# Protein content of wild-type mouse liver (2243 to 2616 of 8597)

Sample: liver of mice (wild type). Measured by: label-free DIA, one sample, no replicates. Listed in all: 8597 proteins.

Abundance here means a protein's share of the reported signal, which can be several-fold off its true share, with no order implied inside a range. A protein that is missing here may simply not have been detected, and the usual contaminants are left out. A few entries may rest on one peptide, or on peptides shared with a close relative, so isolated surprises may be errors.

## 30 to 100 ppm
Gene name	Accession
Abcg2	Q7TMS5
Abhd10	Q6PE15
Acbd3	Q8BMP6
Acin1	Q9JIX8
Add3	Q9QYB5
Afdn	Q9QZQ1
Aifm2	Q8BUE4
Akap1	O08715
Akap8	Q9DBR0
Alkbh3	Q8K1E6
Ank3	G5E8K5
Ankle2	Q6P1H6
Ankrd11	E9Q4F7
Anxa1	P10107
Ap3b1	Q9Z1T1
Apcs	P12246
Arfgef1	G3X9K3
Arhgap1	Q5FWK3
Arl6ip1	Q9JKW0
Arl8a	Q8VEH3
Aspa	Q8R3P0
Aspscr1	Q8VBT9
Atg101	Q9D8Z6
Atxn7l3b	Q3UD01
Azgp1	Q64726
Banp	Q8VBU8
Bcl2l13	P59017
Bcs1l	Q9CZP5
Bet1	O35623
Bid	P70444
Birc6	O88738
Bola3	Q8CEI1
Bzw2	Q91VK1
C8g	Q8VCG4
Ca8	P28651
Cad	B2RQC6
Casp8	O89110
Ccar2	Q8VDP4
Ccdc25	Q78PG9
Ccdc90b	Q8C3X2
Cd2ap	Q9JLQ0
Cd44	P15379
Cdc40	Q9DC48
Cdipt	Q8VDP6
Cdo1	P60334
Celsr3	Q91ZI0
Ces1f	Q91WU0
Cfd	P03953
Chchd1	Q9CQA6
Chkb	O55229
Chmp1b1	Q99LU0
Chmp1b2	Q9CQD4
Chmp4b	Q9D8B3
Ciapin1	Q8WTY4
Ckap5	A2AGT5
Clptm1	Q8VBZ3
Cmah	Q61419
Cmc1	Q9CPZ8
Cnnm4	Q69ZF7
Cobll1	Q3UMF0
Colgalt1	Q8K297
Commd2	Q8BXC6
Commd3	Q63829
Cop1	Q9R1A8
Cops2	P61202
Cops3	O88543
Cops5	O35864
Coro1a	O89053
Cr1l	Q64735
Cryzl2	Q3UNZ8
Csk	P41241
Csnk1a1	Q8BK63
Csnk2a2	O54833
Cst3	P21460
Ctsl	P06797
Cul1	Q9WTX6
Cul2	Q9D4H8
Cul4a	Q3TCH7
Cul5	Q9D5V5
Cyp2b10	P12791
Cyp4a10	O88833
Cyp8b1	O88962
Dab2	P98078
Dagla	Q6WQJ1
Dcaf11	Q91VU6
Dcaf8	Q8N7N5
Ddx19a	Q61655
Ddx3y	Q62095
Ddx41	Q91VN6
Dennd10	Q9D8N2
Dennd2d	Q91VV4
Dhrs7b	Q99J47
Dmd	P11531
Dnajb1	Q9QYJ3
Dnajb4	Q9D832
Dnajc19	Q9CQV7
Dnajc25	A2ALW5
Dnajc8	Q6NZB0
Donson	Q9QXP4
Dpm1	O70152
Dpp7	Q9ET22
Dpy30	Q99LT0
Dus3l	Q91XI1
Ecm1	Q61508
Edc4	Q3UJB9
Eea1	Q8BL66
Ehd2	Q8BH64
Eif1a	Q60872
Eif1ax	Q8BMJ3
Eif2b2	Q99LD9
Eif4g3	Q80XI3
Elovl5	Q8BHI7
Emc7	Q9EP72
Enpep	P16406
Ergic1	Q9DC16
Ermp1	Q3UVK0
Ero1b	Q8R2E9
Fam210b	Q9D8B6
Fam3c	Q91VU0
Fbl	P35550
Fbln5	Q9WVH9
Fdft1	P53798
Fitm2	P59266
Fkbp15	Q6P9Q6
Fkbp5	Q64378
Flii	Q9JJ28
Flot1	O08917
Fndc3a	Q8BX90
Fus	P56959
Fxr2	Q9WVR4
Gaa	P70699
Gba1	P17439
Gbp6	A0A0G2JDV3
Get3	O54984
Gfer	P56213
Ggcx	Q9QYC7
Ghitm	Q91VC9
Glg1	Q61543
Gm2a	Q60648
Gmppa	Q922H4
Gnas	Q6R0H7
Gng12	Q9DAS9
Gpx3	P46412
Grn	P28798
Gsn	P13020
Gspt2	Q149F3
Gsta2	P10648
Gucy1b1	O54865
H2-Q10	P01898
Hacd2	Q9D3B1
Hcfc1	Q61191
Herc4	Q6PAV2
Hexa	P29416
Hip1r	Q9JKY5
Hnf4a	P49698
Hsd17b7	O88736
Hspa13	Q8BM72
Hspb8	Q9JK92
Hspg2	Q05793
Hypk	Q9CR41
Iba57	Q8CAK1
Ifih1	Q8R5F7
Igbp1	Q61249
Il18	P70380
Immp1l	Q9CQU8
Iqgap1	Q9JKF1
Ist1	Q9CX00
Itga1	Q3V3R4
Kctd12	Q6WVG3
Kdelr2	Q9CQM2
Kdm4b	Q91VY5
Keg1	Q9DCY0
Khdrbs1	Q60749
Kpna3	O35344
Krtcap2	Q5RL79
Lancl2	Q9JJK2
Lgr4	A2ARI4
Lima1	Q9ERG0
Lpcat3	Q91V01
Lrba	Q9ESE1
Lrrc40	Q9CRC8
Luc7l2	Q7TNC4
Lyn	P25911
Lyve1	Q8BHC0
Magt1	Q9CQY5
Map2k2	Q63932
Mapk14	P47811
Marchf5	Q3KNM2
Mcee	Q9D1I5
Mdp1	Q9D967
Mef2d	Q63943
Mfsd5	Q921Y4
Mospd2	Q9CWP6
Mpv17	P19258
Mrpl11	Q9CQF0
Mrpl15	Q9CPR5
Mrpl19	Q9D338
Mrpl2	Q9D773
Mrpl23	O35972
Mrpl3	Q99N95
Mrpl4	Q9DCU6
Mrpl47	Q8K2Y7
Mrpl52	Q9D0Y8
Mrpl53	Q9D1H8
Mrpl54	Q9CPW3
Mrpl58	Q8R035
Mrps16	Q9CPX7
Mrps24	Q9CQV5
Mrps26	Q80ZS3
Mrps6	P58064
Mrps7	Q80X85
Mrps9	Q9D7N3
Mta3	Q924K8
Mtatp6	P00848
Mtnd1	P03888
Mvk	Q9R008
Myl3	P09542
Myo1e	E9Q634
Naa16	Q9DBB4
Naa50	Q6PGB6
Ndufs7	Q9DC70
Ndufv3	Q8BK30
Neu3	Q9JMH7
Nherf2	Q9JHL1
Nipsnap2	O55126
Nmi	O35309
Nnmt	O55239
Npc1	O35604
Npl	Q9DCJ9
Nploc4	P60670
Nrn1	Q8CFV4
Nt5c3a	Q9D020
Nt5e	Q61503
Nubp2	Q9R061
Nucks1	Q80XU3
Nudt16	Q6P3D0
Nudt5	Q9JKX6
Numa1	E9Q7G0
Nup155	Q99P88
Oard1	Q8R5F3
Pak2	Q8CIN4
Parl	Q5XJY4
Parva	Q9EPC1
Pcmtd1	P59913
Pcnp	Q6P8I4
Pdcd10	Q8VE70
Pdcd5	P56812
Pef1	Q8BFY6
Pex14	Q9R0A0
Pfas	Q5SUR0
Phf5a	P83870
Pik3ap1	Q9EQ32
Pla2g15	Q8VEB4
Plekha2	Q9ERS5
Ppm1g	Q61074
Ppp1r11	Q8K1L5
Ppp4c	P97470
Ppp6r3	Q922D4
Ppt1	O88531
Prcp	Q7TMR0
Psmg1	Q9JK23
Ptbp2	Q91Z31
Ptpn6	P29351
Pts	Q9R1Z7
Puf60	Q3UEB3
Pyroxd2	Q3U4I7
Qki	Q9QYS9
Rab13	Q9DD03
Rab5if	Q9CQT9
Rabep1	O35551
Rac1	P63001
Rap1gds1	E9Q912
Rbm25	B2RY56
Rbm47	Q91WT8
Rbpms2	Q8VC52
Rcc1	Q8VE37
Rcn1	Q05186
Rdh11	Q9QYF1
Rexo2	Q9D8S4
Rfk	Q8CFV9
Rhob	P62746
Rnf114	Q9ET26
Rnf115	Q9D0C1
Rnf181	Q9CY62
Rnf213	E9Q555
Rnps1	Q99M28
Rock2	P70336
Rpap1	Q80TE0
Rprd1b	Q9CSU0
Rras	P10833
Rrm1	P07742
Rsl1d1	Q8BVY0
Rsu1	Q01730
S100a10	P08207
S100a4	P07091
Sae1	Q9R1T2
Scap	Q6GQT6
Sco2	Q8VCL2
Scoc	Q78YZ6
Sdf2l1	Q9ESP1
Sec16a	E9QAT4
Sec63	Q8VHE0
Serpinb6	Q60854
Sh3gl1	Q62419
Shc1	P98083
Slc16a2	O70324
Slc25a45	Q8CFJ7
Slc29a1	Q9JIM1
Slc30a10	Q3UVU3
Smap2	Q7TN29
Smarcc1	P97496
Smc1a	Q9CU62
Smg7	Q5RJH6
Smpd2	O70572
Snap47	Q8R570
Snrnp40	Q6PE01
Snrpf	P62307
Sorbs3	Q9R1Z8
Spink1	P09036
Sptb	P15508
Sra1	Q80VJ2
Srrt	Q99MR6
Srsf10	Q9R0U0
Stbd1	Q8C7E7
Stom	P54116
Stx7	O70439
Sugt1	Q9CX34
Sypl1	O09117
Tagln3	Q9R1Q8
Tapbp	Q9R233
Tat	Q8QZR1
Tbcb	Q9D1E6
Thnsl2	Q80W22
Thrap3	Q569Z6
Tial1	P70318
Tiprl	Q8BH58
Tln2	Q71LX4
Tlr8	P58682
Tm9sf3	Q9ET30
Tmem104	Q3TB48
Tmem11	Q8BK08
Tmem14c	Q9CQN6
Tmem258	P61166
Tmem97	Q8VD00
Tomm40	Q9QYA2
Tomm5	B1AXP6
Tprkb	Q8QZZ7
Tram1	Q91V04
Trmt112	Q9DCG9
Tsn	Q62348
Tsnax	Q9QZE7
Ttc39c	Q8VE09
Ttll12	Q3UDE2
Tubg2	Q8VCK3
Txndc15	Q6P6J9
Uba2	Q9Z1F9
Uba3	Q8C878
Ube2h	P62257
Ube2r2	Q6ZWZ2
Ubfd1	Q78JW9
Ubxn4	Q8VCH8
Ubxn6	Q99PL6
Uck1	P52623
Uri1	Q3TLD5
Usp10	P52479
Vac14	Q80WQ2
Vta1	Q9CR26
Wbp2	P97765
Xrcc6	P23475
Xrn2	Q9DBR1
Yes1	Q04736
Zbp1	Q9QY24
Zc3hav1	Q3UPF5
Zmat5	Q9CQR5